## XP_003121807.3 (acidic leucine-rich nuclear phosphoprotein 32 family member A), Sus scrofa

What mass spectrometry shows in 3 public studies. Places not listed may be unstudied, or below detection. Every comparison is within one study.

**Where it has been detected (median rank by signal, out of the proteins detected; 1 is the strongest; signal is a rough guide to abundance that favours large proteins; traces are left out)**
  muscle satellite cells [rank 390 of 2700 (1 study)]
  heart [rank 580 of 1700 (1 study)]
  skeletal muscle (thigh) [rank 680 of 1700 (1 study)]
  skeletal muscle [rank 850 of 1800 (2 studies, 840 to 860)]
  skeletal muscle (upper arm) [rank 1000 of 1600 (1 study)]